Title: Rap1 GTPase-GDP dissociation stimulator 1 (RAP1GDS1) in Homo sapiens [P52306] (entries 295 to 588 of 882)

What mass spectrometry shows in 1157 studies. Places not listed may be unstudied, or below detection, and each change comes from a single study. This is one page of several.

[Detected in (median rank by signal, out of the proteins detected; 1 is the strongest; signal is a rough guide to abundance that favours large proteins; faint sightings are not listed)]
- peripheral blood mononuclear cells: #1500 of 6100 (4 studies, 1000 to 1800)
- THP-1 cells (Homo sapiens with Semliki Forest virus): #1300 of 4900 (1 study)
- thymus: #1100 of 3100 (1 study)
- coronary artery endothelial cells: #1200 of 3900 (4 studies, 740 to 1400)
- foreskin fibroblasts: #1100 of 3000 (3 studies, 760 to 1700)
- iPSC-derived neurons: #1600 of 6800 (6 studies, 480 to 2500)
- T24 cells: #1300 of 4400 (4 studies, 920 to 1700)
- differentiated neurons: #1100 of 3200 (1 study)
- mobilized peripheral blood CD34+ cells: #1800 of 8300 (1 study)
- liver sinusoidal endothelial cells: #1600 of 6800 (1 study)
- NBL-S cells: #1200 of 3900 (1 study)
- A549 cells (Homo sapiens with Influenza B virus): #1400 of 5300 (1 study)
- umbilical vein endothelial cells: #1400 of 5400 (5 studies, 970 to 2200)
- iPSC-derived microglia: #1600 of 6500 (3 studies, 610 to 2000)
- paraganglioma: #1200 of 3500 (1 study)
- H4 cells: #1400 of 5100 (1 study)
- H460 cells: #1600 of 6500 (1 study)
- stem cell-derived cardiomyocyte aggregates: #1300 of 4000 (1 study)
- HCT116 cells: #1500 of 5300 (33 studies, middle half 1200 to 1800)
- A-498 cells: #1500 of 5300 (2 studies, 1400 to 1600)
- bladder cancer cell lines: #1400 of 4900 (1 study)
- colorectal cancer organoids: #1600 of 6200 (3 studies, 870 to 1600)
- MM.1S cells: #1500 of 5600 (8 studies, middle half 750 to 1800)
- embryoid bodies: #1700 of 7200 (1 study)
- skeletal muscle myotubes: #1200 of 3400 (2 studies, 790 to 1600)
- Caco-2 cells: #1700 of 6800 (3 studies, 1500 to 3000)
- CD8+ CAR-T cells: #1600 of 6400 (1 study)
- bone marrow mesenchymal progenitor cells: #1200 of 3500 (1 study)
- RKO cells: #1500 of 5600 (8 studies, middle half 1400 to 2300)
- AC16 cells: #1700 of 6500 (2 studies, 1100 to 2200)
- iPSC-derived midbrain progenitor cells: #1700 of 6700 (1 study)
- stem cell-derived cerebral organoids: #1500 of 5600 (1 study)
- naive T cells: #1500 of 5400 (1 study)
- LUHMES cells: #1400 of 4700 (2 studies, 1200 to 1600)
- HMEC-1 cells: #1200 of 3300 (1 study)
- glioblastoma cells: #1500 of 5000 (6 studies, 340 to 2100)
- MCF10A cells: #1400 of 4500 (10 studies, middle half 1100 to 1800)
- UPMM3 cells: #1200 of 3200 (1 study)
- NCI-H1650 cells: #1200 of 3300 (1 study)
- SCaBER cells: #1500 of 5400 (1 study)
- HAP1 cells: #1800 of 7000 (12 studies, middle half 1500 to 2500)
- Ewing sarcoma xenograft tumors (Homo sapiens with Mus musculus): #1600 of 5600 (1 study)
- iPSC-derived cortical neurons: #1600 of 5500 (2 studies, 980 to 2100)
- BT-549 cells: #1600 of 5900 (4 studies, 1400 to 2100)
- leukemic stem/progenitor cells: #1900 of 7800 (1 study)
- BT-474 cells: #1600 of 5800 (4 studies, 890 to 2000)
- HaCaT cells: #1800 of 7100 (4 studies, 1200 to 2000)
- peripheral blood leukemia cells: #1600 of 5600 (3 studies, 1600 to 2300)
- neural stem cells: #2000 of 8400 (2 studies, 1800 to 2100)
- Purkinje cells: #1200 of 3400 (1 study)
- peripheral blood leukocytes: #1400 of 4100 (1 study)
- astrocytes: #1400 of 4000 (3 studies, 1200 to 2400)
- SEM cells: #2000 of 8100 (1 study)
- lymphoblastoid cells: #1300 of 3600 (2 studies, 1100 to 1500)
- HMy2.C1R cells: #1900 of 7700 (1 study)
- T cells: #1300 of 3900 (6 studies, 860 to 2000)
- aortic smooth muscle cells: #1600 of 5300 (1 study)
- PC-3 cells: #1700 of 5800 (10 studies, middle half 1600 to 1900)
- NCI-H1568 cells: #1800 of 7200 (1 study)
- CD4+ T cells: #1600 of 5200 (4 studies, 1300 to 4100)
- hTERT-BJ-5ta fibroblasts: #1100 of 2300 (1 study)
- Ramos cells: #1500 of 4500 (5 studies, 1100 to 2400)
- HFF-1 cells (Homo sapiens with Monkeypox virus): #1200 of 3000 (1 study)
- LX-2 cells: #1900 of 7300 (2 studies, 1800 to 1900)
- DLD-1 cells: #1400 of 4200 (8 studies, middle half 1300 to 1700)
- U2OS cells: #1600 of 5200 (18 studies, middle half 1400 to 1800)
- RD cells: #2000 of 7700 (2 studies, 1600 to 2300)
- MUTZ-3 cells: #1500 of 4200 (1 study)
- Hs 578T cells: #1700 of 5600 (2 studies, 1300 to 2100)
- regulatory T cells: #1300 of 3100 (1 study)
- QH cells: #1300 of 3500 (1 study)
- Kasumi-1 cells: #1500 of 4500 (3 studies, 1400 to 1700)
- HT-1080 cells: #1500 of 4600 (4 studies, 1300 to 1700)
- epidermal keratinocytes: #820 of 1300 (1 study)
- hematopoietic stem cells: #1300 of 3500 (1 study)
- SNU-387 cells: #1800 of 6300 (2 studies, 1100 to 2500)
- skin mast cells: #1200 of 2900 (1 study)
- OE19 cells: #1300 of 3200 (1 study)
- ACHN cells: #1300 of 3400 (1 study)
- HT-29 cells: #2000 of 7500 (5 studies, 1700 to 3100)
- NCI-H1975 cells: #1700 of 5500 (2 studies)
- UM-UC-3 cells: #1500 of 4100 (2 studies, 1300 to 1600)
- U251 cells: #1900 of 6600 (2 studies, 1400 to 2300)
- T-ALL cells: #1600 of 4800 (2 studies, 980 to 2200)
- HaCaT cells (Homo sapiens with Human alphaherpesvirus 1): #1800 of 5800 (1 study)
- WPMY-1 cells: #1300 of 3100 (1 study)
- colon cancer cells: #1800 of 6100 (1 study)
- fibroblasts: #1900 of 6800 (5 studies, 810 to 2100)
- cortical plate: #1200 of 2600 (1 study)
- monocyte-derived dendritic cells: #1100 of 2100 (1 study)
- SeAx cells: #1400 of 3500 (1 study)
- HUVEC-CS cells: #1800 of 5900 (1 study)
- heart: #1200 of 2800 (1 study)
- pancreatic tumor: #2100 of 7600 (3 studies, 1600 to 2100)
- T47D cells: #1600 of 4800 (7 studies, 1200 to 3200)
- SK-N-BE(2)-C cells: #1600 of 4700 (1 study)
- KM12C cells: #2000 of 6800 (1 study)
- OPM-2 cells: #2200 of 8100 (1 study)
- bone marrow leukemic blasts: #1100 of 2200 (1 study)
- glioblastoma stem cells: #1400 of 3400 (1 study)
- HCT-15 cells: #1900 of 5900 (2 studies, 1300 to 2400)
- CD8+ T cell clones: #1300 of 2800 (1 study)
- cardiac fibroblasts: #1400 of 3200 (2 studies, 1200 to 1500)
- H441 cells: #2100 of 7700 (2 studies, 2100 to 2200)
- NB4 cells: #1700 of 4900 (2 studies, 1500 to 1900)
- T-REx-293 cells: #2000 of 7100 (2 studies, 1800 to 2300)
- MIA PaCa-2 cells: #1900 of 6100 (7 studies, 1100 to 2600)
- pancreatic stroma: #1800 of 5300 (1 study)
- trophoblast stem cells: #1800 of 5200 (2 studies, 800 to 2700)
- adipose tissue mast cells: #1300 of 3000 (1 study)
- iPSC-derived astrocytes: #2000 of 6800 (4 studies, 1100 to 3800)
- nasal mucosa: #1500 of 4000 (1 study)
- sperm: #1600 of 4500 (6 studies, 730 to 2200)
- monocytes: #1300 of 3000 (3 studies, 900 to 1900)
- glioma stem cells: #2100 of 7000 (3 studies, 1900 to 5000)
- brown adipocytes: #1400 of 3100 (1 study)
- A549 cells (Homo sapiens with Influenza A virus): #2100 of 7100 (4 studies, 1800 to 3400)
- HEK293T cells: #1800 of 5400 (43 studies, middle half 1400 to 2400)
- PSN1 cells: #2300 of 8900 (1 study)
- HPDE cells: #1200 of 2500 (1 study)
- Flp-In 293 cells: #2200 of 7700 (1 study)
- monocytes (Homo sapiens with Zika virus): #1300 of 2800 (1 study)
- H1299 cells: #2100 of 7300 (3 studies, 2000 to 2600)
- SUIT-2 cells: #1200 of 2300 (2 studies, 1100 to 1200)
- Caki-1 cells: #1400 of 3400 (1 study)
- SK-N-SH cells (Homo sapiens with West Nile virus): #1400 of 3200 (1 study)
- HEK293 Flp-In cells: #2300 of 8400 (1 study)
- LPS141 cells: #2000 of 6600 (1 study)
- SCC13 cells: #1700 of 4400 (1 study)
- 22Rv1 cells: #1800 of 5200 (7 studies, 1400 to 2900)
- prostate cancer organoids: #2100 of 7100 (1 study)
- colon submucosa/wall: #1400 of 3000 (1 study)
- iPSC-derived cardiomyocytes: #2000 of 6100 (6 studies, 1100 to 4200)
- A549 cells: #2000 of 6400 (25 studies, middle half 1800 to 2600)
- SW48 cells: #1500 of 3400 (1 study)
- SK-MEL-2 cells: #2100 of 6600 (1 study)
- iPSC-derived cardioids: #1700 of 4600 (1 study)
- MEG-01 cells: #2200 of 7300 (2 studies, 2000 to 2400)
- KG-1 cells: #2000 of 6000 (1 study)
- 143B cells: #1700 of 4500 (1 study)
- HPNE cells: #1800 of 4900 (1 study)
- TIG-3 cells: #2100 of 6700 (1 study)
- SK-N-SH cells: #1500 of 3300 (1 study)
- SK-N-SH cells (Homo sapiens with Japanese encephalitis virus): #1500 of 3200 (1 study)
- enteroids: #2000 of 6300 (1 study)
- Hs 766T cells: #1300 of 2400 (2 studies, 1200 to 1300)
- metastatic tumor: #1200 of 2100 (1 study)
- hepatic progenitor cells: #1500 of 3400 (1 study)
- CD8+ T cells: #1400 of 2900 (1 study)
- germinal vesicle oocytes: #2000 of 6000 (1 study)
- SW480 cells: #2200 of 7400 (6 studies, 960 to 3400)
- kidney tubulointerstitium: #2200 of 6800 (1 study)
- esophagus: #2000 of 5800 (3 studies, 760 to 3200)
- CD3+ T cells: #1500 of 3100 (1 study)
- SCC61 cells: #1500 of 3300 (1 study)
- conventional CD4+ T cells: #1500 of 3000 (1 study)
- AGS cells: #1900 of 5300 (3 studies, 1100 to 2200)
- cultured adipocytes: #2100 of 6000 (1 study)
- LNCaP cells: #2100 of 6100 (6 studies, 1300 to 2900)
- monocyte-derived macrophages: #1900 of 5000 (8 studies, middle half 1600 to 2300)
- ECRF24 cells: #1600 of 3300 (1 study)
- A549 cells (Homo sapiens with Human adenovirus C serotype 5): #2000 of 5600 (1 study)
- HD-MB03 cells: #1800 of 4300 (2 studies)
- triple-negative breast cancer cells: #1300 of 2300 (1 study)
- 786-O cells: #1200 of 1900 (2 studies, 1100 to 1300)
- meninges: #1300 of 2400 (1 study)
- Capan-2 cells: #1600 of 3600 (2 studies, 1200 to 2100)
- ovarian tumor: #2400 of 7300 (3 studies, 2200 to 3100)
- embryonic stem cells: #2500 of 8100 (4 studies, 1500 to 3100)
- iPSC-derived cardiac cells: #2300 of 6800 (1 study)
- circulating osteoprogenitor cells: #1500 of 2900 (1 study)
- pancreatic duct-like organoids: #2000 of 5200 (2 studies, 1900 to 2100)
- cultured cancer cells: #2500 of 8300 (1 study)
- LN-229 cells: #1500 of 2900 (1 study)
- EA.hy926 cells: #2500 of 7900 (2 studies, 2300 to 2700)
- Calu-3 cells (Homo sapiens with Severe acute respiratory syndrome coronavirus 2): #2400 of 7400 (4 studies, 1500 to 3400)
- Panc-1 cells: #2300 of 6600 (5 studies, 1000 to 3300)
- LS174T cells: #1900 of 4700 (2 studies, 1400 to 2400)
- Mast97 cells: #2600 of 8700 (1 study)
- soleus muscle: #2100 of 5800 (1 study)
- Ishikawa cells: #2100 of 5400 (2 studies, 1500 to 2600)
- peripheral blood AML blasts: #2100 of 5500 (1 study)
- K562 cells: #2200 of 6100 (21 studies, middle half 1600 to 2800)
- A549 cells (Homo sapiens with Severe acute respiratory syndrome coronavirus 2): #1800 of 4100 (4 studies, 1700 to 2100)
- adipose-derived stem cells: #1600 of 3100 (1 study)
- HCA2 fibroblasts: #1200 of 2000 (1 study)
- MCF-7 cells: #2000 of 5200 (24 studies, middle half 1500 to 2200)
- tumor interstitial fluid: #1300 of 2200 (1 study)
- RD cells (Homo sapiens with Enterovirus A71): #1400 of 2600 (1 study)
- choroid plexus organoids: #2200 of 6300 (1 study)
- lung tumor: #2100 of 5700 (4 studies, 1900 to 2800)
- induced pluripotent stem cells: #2500 of 7700 (14 studies, middle half 2000 to 2800)
- PC-3 and PC-3M cells: #1500 of 2600 (1 study)
- LM3 cells: #2100 of 5300 (1 study)
- adipocytes: #1700 of 3700 (2 studies, 660 to 2800)
- infrarenal aorta: #1400 of 2300 (1 study)
- neural stem cell spheroids: #1500 of 2600 (1 study)
- pancreatic tumor stroma: #1200 of 1900 (1 study)
- colon mucosa: #1700 of 3700 (4 studies, 1700 to 1800)
- mature monocyte-derived dendritic cells: #1800 of 3800 (1 study)
- chronic lymphocytic leukemia cells: #1800 of 3800 (3 studies, 980 to 1900)
- monocyte-derived mature dendritic cells: #1800 of 3900 (1 study)
- H4 neuroglioma cells: #1700 of 3500 (1 study)
- DKFZ-BT40 cells: #2200 of 5600 (1 study)
- SW1463 cells: #2700 of 8600 (1 study)
- KCNR cells: #2700 of 8700 (1 study)
- mature monocyte-derived dendritic cells (Homo sapiens with human herpesvirus 1): #1800 of 3800 (1 study)
- Huh7 xenograft tumor (Homo sapiens with Mus musculus): #1900 of 4400 (1 study)
- H1792 cells: #1600 of 2900 (1 study)
- A375 cells: #2300 of 6000 (13 studies, middle half 1500 to 2500)
- HepG2 cells: #2300 of 6200 (17 studies, middle half 1900 to 2800)
- tonsil: #2100 of 5000 (1 study)
- low-grade serous ovarian carcinoma cell lines: #2200 of 5500 (1 study)
- lung: #2200 of 5800 (5 studies, 1900 to 5800)
- cytotrophoblast progenitor cells: #1600 of 2900 (1 study)
- H9 embryonic stem cells: #2000 of 4600 (1 study)
- DKFZ-BT66 cells: #2200 of 5700 (1 study)
- hepatic stellate cells: #2400 of 6400 (1 study)
- RCC4 cells: #2400 of 6300 (1 study)
- monocyte-derived mature dendritic cells (Homo sapiens with Human alphaherpesvirus 1): #1900 of 3900 (1 study)
- vertebra: #2200 of 5700 (1 study)
- OCI cells: #1600 of 2900 (1 study)
- NLF cells: #1800 of 3600 (1 study)
- HepaRG cells: #1500 of 2400 (1 study)
- KM12SM cells: #2400 of 6700 (1 study)
- iPSC-derived macrophages: #2000 of 4500 (4 studies, 1000 to 2700)
- NCI-H838 cells: #1700 of 3100 (1 study)
- ReN-derived astrocytes: #1400 of 2300 (1 study)
- frontal lobe: #1600 of 3000 (1 study)
- pancreatic neuroendocrine neoplasm: #2500 of 7000 (1 study)
- jejunal enteroids: #2500 of 6700 (1 study)
- luminal progenitor cells: #2300 of 5800 (1 study)
- HEK293 cells: #2500 of 6600 (39 studies, middle half 1900 to 2800)
- brain organoids (Homo sapiens with Oropouche virus): #2200 of 5200 (1 study)
- astrocytes (Homo sapiens with Severe acute respiratory syndrome coronavirus 2): #2300 of 5600 (1 study)
- liver: #2100 of 4900 (15 studies, middle half 1700 to 2400)
- colon: #2000 of 4400 (5 studies, 1300 to 2200)
- liver spheroids: #2400 of 5900 (1 study)
- GAMG cells: #2600 of 7000 (2 studies, 2100 to 3000)
- monocyte-derived mature dendritic cells (Homo sapiens with Human alphaherpesvirus 2): #1900 of 3900 (1 study)
- EBC-1 cells: #2200 of 5000 (2 studies, 1300 to 3000)
- iPSC-derived podocytes: #1800 of 3400 (1 study)
- mature monocyte-derived dendritic cells (Homo sapiens with human herpesvirus 2): #1900 of 3800 (1 study)
- breast tumor: #2000 of 4100 (5 studies, 1600 to 2700)
- CFPAC-1 cells: #1400 of 2100 (1 study)
- Huh1 cells: #2400 of 5900 (2 studies, 1600 to 3200)
- SW620 cells: #2500 of 6700 (4 studies, 1900 to 3900)
- colon organoids: #2300 of 5400 (2 studies, 1600 to 2900)
- urinary bladder: #2100 of 4600 (1 study)
- OE33 cells: #2100 of 4600 (2 studies, 1700 to 2500)
- pancreatic tumor epithelium: #1800 of 3200 (1 study)
- PANC-1 and stellate cell co-culture: #1500 of 2200 (1 study)
- MAST109 cells: #2900 of 8700 (1 study)
- patient-derived glioblastoma cells: #2000 of 4100 (1 study)
- H226 cells: #1800 of 3100 (1 study)
- OMM2.5 cells: #1800 of 3400 (1 study)
- MelJuSo cells: #2600 of 6700 (1 study)
- HK-2 cells: #2200 of 4600 (2 studies, 1300 to 3000)
- carotid atherosclerotic plaque: #2100 of 4400 (1 study)
- imBMEP-A cells: #1900 of 3500 (1 study)
- CD4+CCR6+ T cells: #2200 of 5000 (1 study)
- patient-derived tumoroids: #2600 of 6600 (1 study)
- ventricular zone: #1600 of 2600 (1 study)
- blood neutrophils: #2100 of 4200 (4 studies, 1800 to 2400)
- 2-cell embryo: #2500 of 6100 (1 study)
- MD55A3 cells: #2800 of 7700 (1 study)
- craniopharyngioma: #2400 of 5300 (1 study)
- A431 cells: #2900 of 7900 (3 studies, 2900 to 4300)
- low-density neutrophils: #1900 of 3200 (1 study)
- macrophages: #2000 of 3600 (2 studies, 1700 to 2200)
- proximal tubular epithelial cells: #2600 of 6400 (1 study)
- pancreatic islets: #2200 of 4700 (3 studies, 2200 to 2400)
- NCI-H660 cells: #3200 of 9500 (1 study)
- OVCAR-3 cells: #3000 of 8700 (2 studies, 1900 to 4200)
- SW1710 cells: #1600 of 2500 (1 study)
- JSQ-3 cells: #1900 of 3300 (1 study)
- ES-2 cells: #2300 of 4800 (1 study)
- Huh7 cells: #2900 of 7600 (7 studies, 2200 to 4000)
- pancreatic ductal adenocarcinoma xenograft (Homo sapiens with Mus musculus): #1700 of 2800 (1 study)
- VM-Cub-1 cells: #1600 of 2400 (1 study)
- podocytes: #1700 of 2700 (2 studies, 1400 to 2000)
- PNT1A cells: #2400 of 5300 (1 study)
- articular chondrocytes: #2800 of 7200 (1 study)
- hepatocyte-like cells: #1900 of 3300 (1 study)
- SU.86.86 cells: #3000 of 7900 (1 study)
- Caco-2 cells (Homo sapiens with Severe acute respiratory syndrome coronavirus 2): #2600 of 6300 (2 studies, 2200 to 3100)
- pheochromocytoma cells: #2000 of 3600 (1 study)
- IGROV1 cells: #2400 of 5200 (1 study)
- breast: #2600 of 5900 (3 studies, 1700 to 2700)
- prostate cancer cells: #3100 of 8400 (2 studies, 2600 to 3600)
- iPS cells: #2100 of 3800 (4 studies, 1800 to 2500)
- skull: #2400 of 5100 (1 study)
- astrocytes (Homo sapiens with Human immunodeficiency virus 1 with Severe acute respiratory syndrome coronavirus 2): #2500 of 5600 (1 study)
- EGI-1 cells: #2600 of 5800 (1 study)